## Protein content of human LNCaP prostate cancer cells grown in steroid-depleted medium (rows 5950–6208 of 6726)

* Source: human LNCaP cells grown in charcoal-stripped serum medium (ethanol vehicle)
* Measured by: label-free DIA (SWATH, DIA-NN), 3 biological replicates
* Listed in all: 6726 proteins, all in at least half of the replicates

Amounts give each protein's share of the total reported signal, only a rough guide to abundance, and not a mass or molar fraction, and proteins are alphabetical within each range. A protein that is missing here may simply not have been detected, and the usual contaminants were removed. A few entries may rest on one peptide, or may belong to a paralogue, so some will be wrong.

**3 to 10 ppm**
* ABCA13
* ABHD6
* ACTMAP
* ADAM17
* ADAT2
* ADGRE5
* AFG1L
* AGGF1
* AGTPBP1
* AHNAK2
* AJUBA
* AMD1
* ANGEL2
* ANKRD22
* ANKRD54
* APOBEC3F
* APOD
* ARHGEF10
* ARHGEF17
* ARHGEF37
* ARID5B
* ARMC9
* ATF1
* ATG13
* ATG2A
* ATP2B2
* ATP8B1
* AURKA
* B3GLCT
* BAG4
* BANP
* BIN3
* BLOC1S5
* BRF1
* C15orf61
* C6orf120
* C6orf132
* CADM4
* CAMKK1
* CASP9
* CCDC88C
* CCM2
* CCNT2
* CDKAL1
* CDYL2
* CENPF
* CENPS
* CENPU
* CEP55
* CES2
* CFAP418
* CNEP1R1
* CNOT8
* CNTNAP4
* COA1
* COMMD5
* COQ10B
* COQ2
* CPNE7
* CRTC2
* CTNNAL1
* CYP2U1
* D2HGDH
* DDX60
* DENND11
* DHTKD1
* DIS3L2
* DNAJB9
* DUS3L
* DVL3
* ECE1
* EHD3
* ELF1
* ELMO2
* ENTPD2
* ENTR1
* EPB41L2
* EPG5
* EPHA3
* ERN1
* ESS2
* EXT2
* FADD
* FAM110A
* FAM174A
* FAM76B
* FAM98C
* FASTKD3
* FBRSL1
* FGGY
* FNBP1
* FNDC10
* FOXJ3
* FRMD8
* FUT11
* GALNS
* GALNT11
* GALNT4
* GAS2L1
* GCNT1
* GMEB1
* GPATCH11
* GRK6
* GTF2H1
* HDAC7
* HERC1
* HERPUD2
* HPN
* HYPK
* IBTK
* IFT56
* IFT70A
* IGF1R
* IQGAP3
* KDF1
* KIAA1191
* KLHDC2
* KRT19
* L3MBTL2
* LDLR
* LIMK1
* LPIN2
* LRIG1
* LTBR
* MACO1
* MAD2L2
* MAGI3
* MAP2K5
* MARVELD2
* MBIP
* MBTD1
* MED30
* MED8
* METTL15
* MFAP3
* MIEF1
* MIF4GD
* MLLT6
* MLPH
* MROH1
* MTERF1
* MTHFR
* MYL6B
* NFX1
* NKX2-8/NKX2-2
* NKX3-1
* NMRK1
* NR2F2
* NSMAF
* OPA3
* OXNAD1
* PACS2
* PARP4
* PCMTD2
* PERP
* PEX7
* PIP4K2A
* PKNOX1
* PLEKHA3
* PLXDC2
* PLXNA1
* POLG
* POLR3H
* POMT1
* POT1
* PPTC7
* PRAMEF19/PRAMEF18
* PRKAB1
* PRPF40B
* PRXL2A
* PTPN9
* PTPRG
* R3HDM1
* RAB30
* RAB6D/RAB6C
* RAD54B
* RAD9A
* RALGAPA2
* RAPH1
* RARS2
* RBCK1
* RBL1
* RC3H2
* RICTOR
* RLF
* RNF138
* RNF187
* RSRC1
* SAP30L
* SECTM1
* SETD6
* SH3BGRL2
* SH3D19
* SHKBP1
* SINHCAF
* SIPA1L2
* SKA1
* SKA2
* SLC25A37
* SLC29A3
* SLC35F2
* SLC39A10
* SLC9A6
* SNAPIN
* SNX11
* SNX9
* SORT1
* SP3
* SPATS2L
* SPINDOC
* SSBP3
* STK32C
* SUMO3
* SYF2
* TAF10
* TAF4
* TAF5L
* TCEA3
* TGS1
* TIMM10
* TLCD4
* TMCO6
* TMEFF2
* TMEM242
* TMEM259
* TMEM62
* TPRN
* TRAF3IP2
* TRIM32
* TRIM47
* TRIM5
* TSC22D1
* TTC33
* TTC39B
* TTL
* TUBA1A
* TXNRD3
* UBE3B
* UBN2
* UBR2
* UGT2B11
* UNK
* USF1
* USP33
* USP36
* UXS1
* VGLL4
* VLDLR
* VPS41
* VRK3
* WDR35
* WDR47
* WDR83
* WEE1
* YPEL5
* ZBTB21
* ZFYVE9
* ZNF627
* ZNF813/ZNF761/ZNF525